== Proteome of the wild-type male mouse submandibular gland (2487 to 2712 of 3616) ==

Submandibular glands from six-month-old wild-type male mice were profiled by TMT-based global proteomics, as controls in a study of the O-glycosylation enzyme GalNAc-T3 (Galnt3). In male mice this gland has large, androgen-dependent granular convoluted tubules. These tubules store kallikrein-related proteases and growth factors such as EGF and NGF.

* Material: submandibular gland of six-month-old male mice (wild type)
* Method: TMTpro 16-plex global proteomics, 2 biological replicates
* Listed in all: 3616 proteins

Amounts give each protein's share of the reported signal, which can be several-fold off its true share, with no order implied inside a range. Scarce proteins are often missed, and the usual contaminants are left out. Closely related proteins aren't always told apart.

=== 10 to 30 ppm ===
gene,protein id,protein
Acot2,Q9QYR9,"Acyl-coenzyme A thioesterase 2, mitochondrial"
Acsm3,Q3UNX5,"Acyl-coenzyme A synthetase ACSM3, mitochondrial"
Adam10,O35598,Disintegrin and metalloproteinase domain-containing protein 10
Adcy6,Q01341,Adenylate cyclase type 6
Adipoq,Q60994,Adiponectin
Adss1,P28650,Adenylosuccinate synthetase isozyme 1
Ahcyl2,Q68FL4,Putative adenosylhomocysteinase 3
Aip,O08915,AH receptor-interacting protein
Ak4,Q9WUR9,"Adenylate kinase 4, mitochondrial"
Akap8,Q9DBR0,A-kinase anchor protein 8
Aldh16a1,Q571I9,Aldehyde dehydrogenase family 16 member A1
Amdhd2,Q8JZV7,N-acetylglucosamine-6-phosphate deacetylase
Ankrd17,Q99NH0,Ankyrin repeat domain-containing protein 17
Ap1s1,P61967,AP-1 complex subunit sigma-1A
Arl5a,Q80ZU0,ADP-ribosylation factor-like protein 5A
Ascc3,E9PZJ8,Activating signal cointegrator 1 complex subunit 3
Atg4b,Q8BGE6,Cysteine protease ATG4B
Atp8b1,Q148W0,Phospholipid-transporting ATPase IC
B3galt6,Q91Z92,"Beta-1,3-galactosyltransferase 6"
Baiap2,Q8BKX1,BAR/IMD domain-containing adapter protein 2
Bax,Q07813,Apoptosis regulator BAX
Bcas2,Q9D287,Pre-mRNA-splicing factor SPF27
Bud31,Q6PGH1,Protein BUD31 homolog
Camk1,Q91YS8,Calcium/calmodulin-dependent protein kinase type 1
Ccdc90b,Q8C3X2,"Coiled-coil domain-containing protein 90B, mitochondrial"
Ccdc93,Q7TQK5,Coiled-coil domain-containing protein 93
Ccz1,Q8C1Y8,Vacuolar fusion protein CCZ1 homolog
Ces1e,Q64176,Carboxylesterase 1E
Cfdp1,O88271,Craniofacial development protein 1
Clasp1,Q80TV8,CLIP-associating protein 1
Cmtr1,Q9DBC3,Cap-specific mRNA (nucleoside-2'-O-)-methyltransferase 1
Cnpy4,Q8BQ47,Protein canopy homolog 4
Col7a1,Q63870,Collagen alpha-1(VII) chain
Commd2,Q8BXC6,COMM domain-containing protein 2
Cops8,Q8VBV7,COP9 signalosome complex subunit 8
Coq3,Q8BMS4,"Ubiquinone biosynthesis O-methyltransferase, mitochondrial"
Coq7,P97478,"NADPH-dependent 3-demethoxyubiquinone 3-hydroxylase, mitochondrial"
Cpsf2,O35218,Cleavage and polyadenylation specificity factor subunit 2
Cryzl2,Q3UNZ8,Quinone oxidoreductase-like protein 2
Ctdp1,Q7TSG2,RNA polymerase II subunit A C-terminal domain phosphatase
Ctdsp1,P58466,Carboxy-terminal domain RNA polymerase II polypeptide A small phosphatase 1
Ctnnal1,O88327,Alpha-catulin
Ctsc,P97821,Dipeptidyl peptidase 1
Cul4a,Q3TCH7,Cullin-4A
Cwf19l1,Q8CI33,CWF19-like protein 1
Cygb,Q9CX80,Cytoglobin
Daam1,Q8BPM0,Disheveled-associated activator of morphogenesis 1
Dbh,Q64237,Dopamine beta-hydroxylase
Dbr1,Q923B1,Lariat debranching enzyme
Dcakd,Q8BHC4,Dephospho-CoA kinase domain-containing protein
Ddx27,Q921N6,Probable ATP-dependent RNA helicase DDX27
Derl3,Q9D8K3,Derlin-3
Diaph2,O70566,Protein diaphanous homolog 2
Dnajc9,Q91WN1,DnaJ homolog subfamily C member 9
Dpp4,P28843,Dipeptidyl peptidase 4
Dusp23,Q6NT99,Dual specificity protein phosphatase 23
Dynlrb1,P62627,Dynein light chain roadblock-type 1
Ebag9,Q9D0V7,Receptor-binding cancer antigen expressed on SiSo cells
Eepd1,Q3TGW2,Endonuclease/exonuclease/phosphatase family domain-containing protein 1
Elac2,Q80Y81,Zinc phosphodiesterase ELAC protein 2
Eloc,P83940,Elongin-C
Emc8,O70378,ER membrane protein complex subunit 8
Enah,Q03173,Protein enabled homolog
Eps15l1,Q60902,Epidermal growth factor receptor substrate 15-like 1
Exoc5,Q3TPX4,Exocyst complex component 5
Fam120c,Q8C3F2,Constitutive coactivator of PPAR-gamma-like protein 2
Fam221a,Q8C790,Protein FAM221A
Fam91a1,Q3UVG3,Protein FAM91A1
Fndc3b,Q6NWW9,Fibronectin type III domain-containing protein 3B
Gar1,Q9CY66,H/ACA ribonucleoprotein complex subunit 1
Gdpgp1,Q3TLS3,GDP-D-glucose phosphorylase 1
Gfm2,Q8R2Q4,"Ribosome-releasing factor 2, mitochondrial"
Gimap4,Q99JY3,GTPase IMAP family member 4
Gipc1,Q9Z0G0,PDZ domain-containing protein GIPC1
Golga1,Q9CW79,Golgin subfamily A member 1
Golim4,Q8BXA1,Golgi integral membrane protein 4
Grk2,Q99MK8,Beta-adrenergic receptor kinase 1
Gys1,Q9Z1E4,"Glycogen [starch] synthase, muscle"
Hbs1l,Q69ZS7,HBS1-like protein
Hddc2,Q3SXD3,5'-deoxynucleotidase HDDC2
Heatr5b,Q8C547,HEAT repeat-containing protein 5B
Hint3,Q9CPS6,Adenosine 5'-monophosphoramidase HINT3
Hs1bp3,Q3TC93,HCLS1-binding protein 3
Hsd11b1,P50172,11-beta-hydroxysteroid dehydrogenase 1
Htatip2,Q9Z2G9,Protein HTATIP2
Htt,P42859,Huntingtin
Ifi204,P0DOV2,Interferon-activable protein 204
Igkv6-17,P01633,Immunoglobulin kappa chain variable 6-17
Inpp5a,Q7TNC9,Inositol polyphosphate-5-phosphatase A
Ints4,Q8CIM8,Integrator complex subunit 4
Ipo4,Q8VI75,Importin-4
Isyna1,Q9JHU9,Inositol-3-phosphate synthase 1
Itgb3,O54890,Integrin beta-3
Itih5,Q8BJD1,Inter-alpha-trypsin inhibitor heavy chain H5
Keap1,Q9Z2X8,Kelch-like ECH-associated protein 1
Kpna1,Q60960,Importin subunit alpha-5
Kras,P32883,GTPase KRas
Lgalsl,Q8VED9,Galectin-related protein
Lipe,P54310,Hormone-sensitive lipase
Lman2l,P59481,VIP36-like protein
Lrpap1,P55302,Alpha-2-macroglobulin receptor-associated protein
Lrrc40,Q9CRC8,Leucine-rich repeat-containing protein 40
Lsg1,Q3UM18,Large subunit GTPase 1 homolog
Ltn1,Q6A009,E3 ubiquitin-protein ligase listerin
Man2a1,P27046,Alpha-mannosidase 2
Map1b,P14873,Microtubule-associated protein 1B
Map2k4,P47809,Dual specificity mitogen-activated protein kinase kinase 4
Memo1,Q91VH6,Protein MEMO1
Mob2,Q8VI63,MOB kinase activator 2
Mpv17,P19258,Mitochondrial inner membrane protein Mpv17
Mrpl1,Q99N96,Large ribosomal subunit protein uL1m
Mrpl37,Q921S7,Large ribosomal subunit protein mL37
Mrpl9,Q99N94,Large ribosomal subunit protein bL9m
Mrps23,Q8VE22,Small ribosomal subunit protein mS23
Mrps27,Q8BK72,Small ribosomal subunit protein mS27
Naa25,Q8BWZ3,"N-alpha-acetyltransferase 25, NatB auxiliary subunit"
Naalad2,Q9CZR2,N-acetylated-alpha-linked acidic dipeptidase 2
Nat2,P50295,Arylamine N-acetyltransferase 2
Ndst1,Q3UHN9,Bifunctional heparan sulfate N-deacetylase/N-sulfotransferase 1
Ndufaf3,Q9JKL4,NADH dehydrogenase [ubiquinone] 1 alpha subcomplex assembly factor 3
Ndufb1,P0DN34,NADH dehydrogenase [ubiquinone] 1 beta subcomplex subunit 1
Nenf,Q9CQ45,Neudesin
Nhp2,Q9CRB2,H/ACA ribonucleoprotein complex subunit 2
Nipsnap3b,Q9CQE1,Protein NipSnap homolog 3B
Nmi,O35309,N-myc-interactor
Nrf1,Q9WU00,Nuclear respiratory factor 1
Ntpcr,Q9CQA9,Cancer-related nucleoside-triphosphatase homolog
Nudt5,Q9JKX6,ADP-sugar pyrophosphatase
Nup107,Q8BH74,Nuclear pore complex protein Nup107
Nup62,Q63850,Nuclear pore glycoprotein p62
Paip1,Q8VE62,Polyadenylate-binding protein-interacting protein 1
Pak4,Q8BTW9,Serine/threonine-protein kinase PAK 4
Pbxip1,Q3TVI8,Pre-B-cell leukemia transcription factor-interacting protein 1
Pcyt1a,P49586,Choline-phosphate cytidylyltransferase A
Pcyt2,Q922E4,Ethanolamine-phosphate cytidylyltransferase
Pea15,Q62048,Astrocytic phosphoprotein PEA-15
Pfn2,Q9JJV2,Profilin-2
Phlda1,Q62392,Pleckstrin homology-like domain family A member 1
Pick1,Q62083,PRKCA-binding protein
Pik3r4,Q8VD65,Phosphoinositide 3-kinase regulatory subunit 4
Pip4p1,Q3TWL2,"Type 1 phosphatidylinositol 4,5-bisphosphate 4-phosphatase"
Pla2g15,Q8VEB4,Lysosomal phospholipase A and acyltransferase
Pld3,O35405,5'-3' exonuclease PLD3
Plrg1,Q922V4,Pleiotropic regulator 1
Poldip3,Q8BG81,Polymerase delta-interacting protein 3
Ppox,P51175,Protoporphyrinogen oxidase
Ppp1r13l,Q5I1X5,RelA-associated inhibitor
Ppp2r5c,Q60996,Serine/threonine-protein phosphatase 2A 56 kDa regulatory subunit gamma isoform
Ppp3r1,Q63810,Calcineurin subunit B type 1
Ppp6r1,Q7TSI3,Serine/threonine-protein phosphatase 6 regulatory subunit 1
Prkaa1,Q5EG47,5'-AMP-activated protein kinase catalytic subunit alpha-1
Prmt5,Q8CIG8,Protein arginine N-methyltransferase 5
Prom1,O54990,Prominin-1
Prpf4,Q9DAW6,U4/U6 small nuclear ribonucleoprotein Prp4
Prrc2c,Q3TLH4,Protein PRRC2C
Prune1,Q8BIW1,Exopolyphosphatase PRUNE1
Psmg1,Q9JK23,Proteasome assembly chaperone 1
Ptgr1,Q91YR9,Prostaglandin reductase 1
Ptp4a2,O70274,Protein tyrosine phosphatase type IVA 2
Ptpn1,P35821,Tyrosine-protein phosphatase non-receptor type 1
Ptpra,P18052,Receptor-type tyrosine-protein phosphatase alpha
Rasal1,Q9Z268,RasGAP-activating-like protein 1
Rbbp5,Q8BX09,Retinoblastoma-binding protein 5
Rbm22,Q8BHS3,Pre-mRNA-splicing factor RBM22
Rbpms,Q9WVB0,RNA-binding protein with multiple splicing
Rnmt,Q9D0L8,mRNA cap guanine-N(7) methyltransferase
Rnpepl1,G5E872,Aminopeptidase RNPEPL1
Rp2,Q9EPK2,Protein XRP2
Sart1,Q9Z315,U4/U6.U5 tri-snRNP-associated protein 1
Sccpdh,Q8R127,Saccharopine dehydrogenase-like oxidoreductase
Scd3,Q99PL7,Acyl-CoA desaturase 3
Septin8,Q8CHH9,Septin-8
Serpinf1,P97298,Pigment epithelium-derived factor
Sf3a2,Q62203,Splicing factor 3A subunit 2
Sft2d2,Q8VD57,Vesicle transport protein SFT2B
Sil1,Q9EPK6,Nucleotide exchange factor SIL1
Slc25a16,Q8C0K5,Solute carrier family 25 member 16
Slc25a18,Q9DB41,Mitochondrial glutamate carrier 2
Slc2a4,P14142,"Solute carrier family 2, facilitated glucose transporter member 4"
Slc6a2,O55192,Sodium-dependent noradrenaline transporter
Slc7a1,Q09143,High affinity cationic amino acid transporter 1
Slc7a5,Q9Z127,Large neutral amino acids transporter small subunit 1
Smap1,Q91VZ6,Stromal membrane-associated protein 1
Smpd4,Q6ZPR5,Sphingomyelin phosphodiesterase 4
Smpdl3b,P58242,Acid sphingomyelinase-like phosphodiesterase 3b
Snx27,Q3UHD6,Sorting nexin-27
Spryd7,Q3TFQ1,SPRY domain-containing protein 7
Sts,P50427,Steryl-sulfatase
Sun1,Q9D666,SUN domain-containing protein 1
Synrg,Q5SV85,Synergin gamma
Sytl4,Q9R0Q1,Synaptotagmin-like protein 4
Taco1,Q8K0Z7,Translational activator of cytochrome c oxidase 1
Tap2,P36371,Antigen peptide transporter 2
Tatdn1,Q6P8M1,Deoxyribonuclease TATDN1
Tcf25,Q8R3L2,Ribosome quality control complex subunit TCF25
Thoc1,Q8R3N6,THO complex subunit 1
Thoc2,B1AZI6,THO complex subunit 2
Thtpa,Q8JZL3,Thiamine-triphosphatase
Thumpd3,P97770,tRNA (guanine(6)-N(2))-methyltransferase THUMP3
Thyn1,Q91YJ3,Thymocyte nuclear protein 1
Timm10,P62073,Mitochondrial import inner membrane translocase subunit Tim10
Tlr3,Q99MB1,Toll-like receptor 3
Tmx3,Q8BXZ1,Protein disulfide-isomerase TMX3
Tomm34,Q9CYG7,Mitochondrial import receptor subunit TOM34
Tor1b,Q9ER41,Torsin-1B
Tpp1,O89023,Tripeptidyl-peptidase 1
Trappc4,Q9ES56,Trafficking protein particle complex subunit 4
Trappc5,Q9CQA1,Trafficking protein particle complex subunit 5
Trappc9,Q3U0M1,Trafficking protein particle complex subunit 9
Ttc39a,A2ACP1,Tetratricopeptide repeat protein 39A
Tubb3,Q9ERD7,Tubulin beta-3 chain
Ube2v2,Q9D2M8,Ubiquitin-conjugating enzyme E2 variant 2
Ubxn4,Q8VCH8,UBX domain-containing protein 4
Ubxn7,Q6P5G6,UBX domain-containing protein 7
Use1,Q9CQ56,Vesicle transport protein USE1
Usp47,Q8BY87,Ubiquitin carboxyl-terminal hydrolase 47
Vps26c,O35075,Vacuolar protein sorting-associated protein 26C
Vps33a,Q9D2N9,Vacuolar protein sorting-associated protein 33A
Vta1,Q9CR26,Vacuolar protein sorting-associated protein VTA1 homolog
Washc4,Q3UMB9,WASH complex subunit 4
Wdr5,P61965,WD repeat-containing protein 5
Wdr77,Q99J09,Methylosome protein WDR77
Xrn2,Q9DBR1,5'-3' exoribonuclease 2
Yy1,Q00899,Transcriptional repressor protein YY1
Zfpl1,Q9DB43,Zinc finger protein-like 1
Zw10,O54692,Centromere/kinetochore protein zw10 homolog